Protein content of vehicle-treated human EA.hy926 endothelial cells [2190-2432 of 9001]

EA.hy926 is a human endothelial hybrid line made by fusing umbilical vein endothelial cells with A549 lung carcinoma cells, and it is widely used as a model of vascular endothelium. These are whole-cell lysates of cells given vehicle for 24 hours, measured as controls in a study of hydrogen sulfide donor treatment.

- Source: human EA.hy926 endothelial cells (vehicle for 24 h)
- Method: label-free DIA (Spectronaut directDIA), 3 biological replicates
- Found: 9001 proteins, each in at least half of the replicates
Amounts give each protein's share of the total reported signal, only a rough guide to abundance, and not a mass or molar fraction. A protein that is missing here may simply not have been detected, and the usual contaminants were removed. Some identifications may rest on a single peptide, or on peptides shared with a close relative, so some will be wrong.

| Gene name | Protein name | Share (ppm) |
| --- | --- | --- |
| CHORDC1 | Cysteine and histidine-rich domain-containing protein 1 | 71 |
| VPS35L | VPS35 endosomal protein-sorting factor-like | 71 |
| ARHGAP29 | Rho GTPase-activating protein 29 | 71 |
| MFSD1 | Lysosomal dipeptide transporter MFSD1 | 71 |
| NUBP2 | Cytosolic Fe-S cluster assembly factor NUBP2 | 71 |
| WLS | Protein wntless homolog | 71 |
| RIGI | Antiviral innate immune response receptor RIG-I | 71 |
| GPKOW | G-patch domain and KOW motifs-containing protein | 71 |
| IFITM2 | IFITM2 protein | 71 |
| S100A16 | Protein S100-A16 | 71 |
| AIFM2 | Ferroptosis suppressor protein 1 | 71 |
| WDR11 | WD repeat-containing protein 11 | 71 |
| RABEP2 | Rab GTPase-binding effector protein 2 | 71 |
| DIS3 | Exosome complex exonuclease RRP44 | 70 |
| EPB41L3 | Erythrocyte membrane protein band 4.1 like 3 | 70 |
| SGSH | N-sulphoglucosamine sulphohydrolase | 70 |
| DLG1 | Disks large homolog 1 | 70 |
| NDUFA5 | NADH dehydrogenase [ubiquinone] 1 alpha subcomplex subunit 5 | 70 |
| RPLP1 | Large ribosomal subunit protein P1 | 70 |
| L3MBTL3 | Lethal(3)malignant brain tumor-like protein 3 | 70 |
| NUP62 | Nuclear pore glycoprotein p62 | 70 |
| PMM2 | Phosphomannomutase 2 | 70 |
| PPP6R3 | Protein phosphatase 6 regulatory subunit 3 | 70 |
| NELFE | Negative elongation factor E | 70 |
| STAT5B | Signal transducer and activator of transcription 5B | 70 |
| SH3PXD2B | SH3 and PX domain-containing protein 2B | 70 |
| NME4 | Nucleoside diphosphate kinase, mitochondrial | 70 |
| HIKESHI | Protein Hikeshi | 70 |
| TMEM70 | Transmembrane protein 70, mitochondrial | 70 |
| DPY19L1 | Dpy-19 like C-mannosyltransferase 1 | 70 |
| PPCS | Phosphopantothenate--cysteine ligase | 70 |
| UBXN4 | UBX domain-containing protein 4 | 69 |
| RIOX2 | Ribosomal oxygenase 2 | 69 |
| PUM1 | Pumilio homolog 1 | 69 |
| UBE2D3/UBE2D2 | Ubiquitin-conjugating enzyme E2 D3 | 69 |
| TNFAIP2 | Tumor necrosis factor alpha-induced protein 2 | 69 |
| SMARCC2 | SWI/SNF related, matrix associated, actin dependent regulator of chromatin subfamily c member 2 | 69 |
| SERF2 | Small EDRK-rich factor 2 | 69 |
| WNK1 | Serine/threonine-protein kinase WNK1 | 69 |
| SRPK1 | SRSF protein kinase 1 | 69 |
| SETD3 | Actin-histidine N-methyltransferase | 69 |
| HSPBP1 | Hsp70-binding protein 1 | 69 |
| ERAL1 | GTPase Era, mitochondrial | 69 |
| HNRPA3 | Heterogeneous nuclear ribonucleoprotein A3, isoform CRA_a | 69 |
| SCYL1 | N-terminal kinase-like protein | 69 |
| PRPF38A | Pre-mRNA-splicing factor 38A | 69 |
| GLRX | Glutaredoxin-1 | 69 |
| DPAGT1 | UDP-N-acetylglucosamine--dolichyl-phosphate N-acetylglucosaminephosphotransferase | 69 |
| ARL6IP4 | ADP-ribosylation factor-like protein 6-interacting protein 4 | 69 |
| ARIH1 | E3 ubiquitin-protein ligase ARIH1 | 68 |
| ANKFY1 | Rabankyrin-5 | 68 |
| WASHC2C | WASH complex subunit 2C | 68 |
| FAP | Prolyl endopeptidase FAP | 68 |
| PCDH1 | Protocadherin-1 | 68 |
| TMED4 | Transmembrane emp24 domain-containing protein 4 | 68 |
| HAGH | Hydroxyacylglutathione hydrolase, mitochondrial | 68 |
| PLCG1 | 1-phosphatidylinositol 4,5-bisphosphate phosphodiesterase gamma-1 | 68 |
| E5KLM1 | Dynamin-like GTPase OPA1, mitochondrial | 68 |
| TKFC | Triokinase/FMN cyclase | 68 |
| PPIL3 | Peptidyl-prolyl cis-trans isomerase-like 3 | 68 |
| RMDN3 | Regulator of microtubule dynamics protein 3 | 68 |
| A8K948 | cDNA FLJ78298 | 67 |
| CEBPZ | CCAAT/enhancer-binding protein zeta | 67 |
| DCTN4 | Dynactin subunit 4 | 67 |
| FGF2 | Fibroblast growth factor | 67 |
| RAP1GDS1 | Rap1 GTPase-GDP dissociation stimulator 1 | 67 |
| COX7B | Cytochrome c oxidase subunit 7B, mitochondrial | 67 |
| OAS3 | 2'-5'-oligoadenylate synthase 3 | 67 |
| ATP6V1F | V-type proton ATPase subunit F | 67 |
| SEC24B | Protein transport protein Sec24B | 67 |
| UCHL5 | Ubiquitin carboxyl-terminal hydrolase isozyme L5 | 67 |
| TMEM168 | Transmembrane protein 168 | 67 |
| MMS19 | MMS19 nucleotide excision repair protein homolog | 67 |
| SMARCD2 | SWI/SNF-related matrix-associated actin-dependent regulator of chromatin subfamily D member 2 | 67 |
| NFIB | Nuclear factor 1 | 67 |
| CCDC6 | Coiled-coil domain-containing protein 6 | 67 |
| PARP4 | Protein mono-ADP-ribosyltransferase PARP4 | 67 |
| SLC27A4 | Long-chain fatty acid transport protein 4 | 67 |
| ABCC1 | Multidrug resistance-associated protein 1 | 66 |
| AHCYL1 | S-adenosylhomocysteine hydrolase-like protein 1 | 66 |
| SVIL | Supervillin | 66 |
| SMYD5 | Protein-lysine N-trimethyltransferase SMYD5 | 66 |
| ACSL3 | Fatty acid CoA ligase Acsl3 | 66 |
| HZGJ | Dynein axonemal assembly factor 10 | 66 |
| DNAJB6 | DnaJ homolog subfamily B member 6 | 66 |
| ANP32E | Acidic leucine-rich nuclear phosphoprotein 32 family member E | 66 |
| GOPC | Golgi-associated PDZ and coiled-coil motif-containing protein | 66 |
| TEK | Angiopoietin-1 receptor | 66 |
| ZC3H14 | Zinc finger CCCH domain-containing protein 14 | 66 |
| RAP2B | Ras-related protein Rap-2b | 66 |
| SCRN1 | Secernin-1 | 66 |
| C11orf68 | UPF0696 protein C11orf68 | 66 |
| ABI3 | ABI gene family member 3 | 66 |
| DERA | Deoxyribose-phosphate aldolase | 66 |
| RBFOX2 | RNA binding protein fox-1 homolog 2 | 66 |
| ALDH4A1 | Delta-1-pyrroline-5-carboxylate dehydrogenase, mitochondrial | 66 |
| PLA2G4A | Cytosolic phospholipase A2 | 66 |
| YTHDC1 | YTH domain-containing protein 1 | 66 |
| CPD | Carboxypeptidase D | 66 |
| APOO | MICOS complex subunit MIC26 | 66 |
| KANK2 | KN motif and ankyrin repeat domain-containing protein 2 | 66 |
| PRKAR2A | cAMP-dependent protein kinase type II-alpha regulatory subunit | 66 |
| AGO2 | Protein argonaute-2 | 66 |
| A0A5C2GEV9 | IG c882_heavy_IGHV1-18_IGHD5-24_IGHJ4 | 66 |
| M6PR | Cation-dependent mannose-6-phosphate receptor | 66 |
| ARL2BP | ADP-ribosylation factor-like protein 2-binding protein | 65 |
| A8KAL2 | Golgin subfamily A member 5 | 65 |
| PSAT1 | Phosphoserine aminotransferase | 65 |
| NPC1 | NPC intracellular cholesterol transporter 1 | 65 |
| RABGGTB | Geranylgeranyl transferase type-2 subunit beta | 65 |
| POLR3F | DNA-directed RNA polymerase III subunit RPC6 | 65 |
| ALDH6A1 | Methylmalonate-semialdehyde/malonate-semialdehyde dehydrogenase [acylating], mitochondrial | 65 |
| GOSR2 | Golgi SNAP receptor complex member 2 | 65 |
| FXR2 | FMR1 autosomal homolog 2 | 65 |
| STX18 | Syntaxin-18 | 65 |
| XPNPEP1 | Xaa-Pro aminopeptidase 1 | 65 |
| BCAT2 | Branched-chain-amino-acid aminotransferase, mitochondrial | 65 |
| NIN | Ninein | 65 |
| SPATS2 | Spermatogenesis-associated serine-rich protein 2 | 65 |
| LRP10 | Low-density lipoprotein receptor-related protein 10 | 65 |
| LPP | Lipoma-preferred partner | 65 |
| BAZ1B | Tyrosine-protein kinase BAZ1B | 65 |
| SBNO1 | Protein strawberry notch homolog 1 | 65 |
| PTCD3 | Small ribosomal subunit protein mS39 | 65 |
| CAMKK2 | Calcium/calmodulin-dependent protein kinase kinase 2 | 65 |
| APEH | Acylamino-acid-releasing enzyme | 65 |
| STAB1 | Stabilin-1 | 65 |
| MED16 | Mediator of RNA polymerase II transcription subunit 16 | 65 |
| GNA13 | Guanine nucleotide-binding protein subunit alpha-13 | 65 |
| B7Z9C6 | cDNA FLJ57808, highly similar to Homo sapiens SH3 multiple domains 1 (SH3MD1), mRNA | 64 |
| NUP54 | Nucleoporin p54 | 64 |
| MBD2 | Methyl-CpG-binding domain protein 2 | 64 |
| AHCTF1 | Protein ELYS | 64 |
| DHCR7 | 7-dehydrocholesterol reductase | 64 |
| PPA2 | Inorganic pyrophosphatase 2, mitochondrial | 64 |
| ASH2L | Set1/Ash2 histone methyltransferase complex subunit ASH2 | 64 |
| GTF3C1 | General transcription factor 3C polypeptide 1 | 64 |
| SLC30A7 | Zinc transporter 7 | 64 |
| PSMB9 | Proteasome subunit beta type-9 | 64 |
| PRC1 | Protein regulator of cytokinesis 1 | 64 |
| MORF4L2 | Mortality factor 4-like protein 2 | 64 |
| PTPN12 | Tyrosine-protein phosphatase non-receptor type 12 | 64 |
| SEMA6B | Semaphorin-6B | 64 |
| CSNK2A2 | Casein kinase II subunit alpha' | 64 |
| CELF2 | CUGBP Elav-like family member 2 | 64 |
| NUDCD3 | NudC domain-containing protein 3 | 64 |
| AUP1 | Lipid droplet-regulating VLDL assembly factor AUP1 | 64 |
| ALDH1B1 | Aldehyde dehydrogenase X, mitochondrial | 64 |
| COX7A2L | Cytochrome c oxidase subunit 7A2-like, mitochondrial | 64 |
| EPS15L1 | Epidermal growth factor receptor substrate 15-like 1 | 64 |
| FMC1 | Protein FMC1 homolog | 64 |
| DHX8 | ATP-dependent RNA helicase DHX8 | 64 |
| EXOSC7 | Exosome complex component RRP42 | 64 |
| CDC73 | Parafibromin | 64 |
| TRA2A | Transformer-2 protein homolog alpha | 64 |
| CHD1 | Chromodomain-helicase-DNA-binding protein 1 | 63 |
| CENPB | Major centromere autoantigen B | 63 |
| PEPD | Xaa-Pro dipeptidase | 63 |
| QTRT1 | Queuine tRNA-ribosyltransferase catalytic subunit 1 | 63 |
| UBE2O | (E3-independent) E2 ubiquitin-conjugating enzyme | 63 |
| PGM2L1 | Glucose 1,6-bisphosphate synthase | 63 |
| SUMO1 | Small ubiquitin-related modifier 1 | 63 |
| SNRPB2 | U2 small nuclear ribonucleoprotein B'' | 63 |
| CDC42BPA | Serine/threonine-protein kinase MRCK alpha | 63 |
| MTARC2 | Mitochondrial amidoxime reducing component 2 | 63 |
| WBP2 | WW domain-binding protein 2 | 63 |
| GGT5 | Glutathione hydrolase 5 proenzyme | 63 |
| CHST14 | Carbohydrate sulfotransferase 14 | 63 |
| ARID1A | AT-rich interactive domain-containing protein 1A | 63 |
| PPT1 | Palmitoyl-protein thioesterase 1 | 63 |
| SMN1 | Survival motor neuron protein | 63 |
| QSOX1 | Sulfhydryl oxidase 1 | 63 |
| WDR5 | WD repeat-containing protein 5 | 63 |
| DHODH | Dihydroorotate dehydrogenase (quinone), mitochondrial | 63 |
| MACROH2A2 | Core histone macro-H2A.2 | 63 |
| LPCAT4 | Lysophospholipid acyltransferase LPCAT4 | 63 |
| EFL1 | Elongation factor-like GTPase 1 | 63 |
| SLC38A2 | Sodium-coupled neutral amino acid symporter 2 | 63 |
| OXSM | 3-oxoacyl-[acyl-carrier-protein] synthase, mitochondrial | 63 |
| SH3GLB2 | Endophilin-B2 | 63 |
| RAB3GAP2 | Rab3 GTPase-activating protein non-catalytic subunit | 63 |
| DHX29 | ATP-dependent RNA helicase DHX29 | 63 |
| NOL6 | Nucleolar protein 6 | 63 |
| DCTD | Deoxycytidylate deaminase | 63 |
| SIN3A | Paired amphipathic helix protein Sin3a | 63 |
| WDR44 | WD repeat-containing protein 44 | 62 |
| RNF40 | E3 ubiquitin-protein ligase BRE1B | 62 |
| PKIG | cAMP-dependent protein kinase inhibitor gamma | 62 |
| STAM | Signal transducing adapter molecule 1 | 62 |
| RABGGTA | Geranylgeranyl transferase type-2 subunit alpha | 62 |
| EFEMP1 | EGF-containing fibulin-like extracellular matrix protein 1 | 62 |
| CAB39 | Calcium-binding protein 39 | 62 |
| DBNL | Drebrin-like protein | 62 |
| B3KVU7 | cDNA FLJ41544 fis, clone CERVX2002430, highly similar to Vesicle-associated membrane protein-associated protein B/C | 62 |
| B4DVM9 | [histone H3]-trimethyl-L-lysine(4) demethylase | 62 |
| DIDO1 | Death-inducer obliterator 1 | 62 |
| TMOD3 | Tropomodulin-3 | 62 |
| TMX2 | Thioredoxin-related transmembrane protein 2 | 62 |
| PPP5C | Serine/threonine-protein phosphatase 5 | 62 |
| NIPSNAP3A | Protein NipSnap homolog 3A | 62 |
| XAB2 | Pre-mRNA-splicing factor SYF1 | 62 |
| MEAF6 | Chromatin modification-related protein MEAF6 | 62 |
| DBI | Acyl-CoA-binding protein | 62 |
| MRPL9 | Large ribosomal subunit protein bL9m | 62 |
| CYRIB | CYFIP-related Rac1 interactor B | 62 |
| PDHB | Pyruvate dehydrogenase E1 component subunit beta, mitochondrial | 62 |
| NIP7 | 60S ribosome subunit biogenesis protein NIP7 homolog | 62 |
| ALG1 | Chitobiosyldiphosphodolichol beta-mannosyltransferase | 62 |
| CHMP7 | Charged multivesicular body protein 7 | 62 |
| ZFP91 | E3 ubiquitin-protein ligase ZFP91 | 62 |
| MB21D2 | Nucleotidyltransferase MB21D2 | 62 |
| P3H3 | Prolyl 3-hydroxylase 3 | 62 |
| WIPF2 | WAS/WASL-interacting protein family member 2 | 62 |
| EPHB4 | Ephrin type-B receptor 4 | 62 |
| ENOPH1 | Enolase-phosphatase E1 | 62 |
| NUDT1 | Oxidized purine nucleoside triphosphate hydrolase | 62 |
| TOMM34 | Mitochondrial import receptor subunit TOM34 | 62 |
| PON2 | Paraoxonase | 62 |
| SCAF8 | SR-related and CTD-associated factor 8 | 62 |
| POLR2E | DNA-directed RNA polymerases I, II, and III subunit RPABC1 | 62 |
| SUMF1 | Formylglycine-generating enzyme | 61 |
| PPIL2 | RING-type E3 ubiquitin-protein ligase PPIL2 | 61 |
| DNAJC2 | DnaJ homolog subfamily C member 2 | 61 |
| HMG20A | High mobility group protein 20A | 61 |
| ATP2B1 | Plasma membrane calcium-transporting ATPase 1 | 61 |
| CYB5R1 | NADH-cytochrome b5 reductase 1 | 61 |
| GIGYF2 | GRB10-interacting GYF protein 2 | 61 |
| TRIP12 | E3 ubiquitin-protein ligase | 61 |
| RNF213 | Ring finger protein 213 | 61 |
| ZMYND8 | MYND-type zinc finger-containing chromatin reader ZMYND8 | 61 |
| PLSCR1 | Phospholipid scramblase 1 | 61 |
| EIF4EBP1 | Eukaryotic translation initiation factor 4E-binding protein 1 | 61 |
| BPNT2 | Golgi-resident adenosine 3',5'-bisphosphate 3'-phosphatase | 61 |
| WDFY1 | WD repeat and FYVE domain-containing protein 1 | 61 |
| PAM16 | Coronin | 61 |
| DUS3L | tRNA-dihydrouridine(47) synthase [NAD(P)(+)]-like | 61 |
| PPP4R3A | Serine/threonine-protein phosphatase 4 regulatory subunit 3A | 61 |
| CENPC | Centromere protein C | 61 |
| KIF23 | Kinesin-like protein KIF23 | 61 |
| PRMT5 | Protein arginine N-methyltransferase 5 | 61 |
| ZMPSTE24 | CAAX prenyl protease 1 homolog | 61 |
| ABHD11 | sn-1-specific diacylglycerol lipase ABHD11 | 61 |
| MYCBP | c-Myc-binding protein | 61 |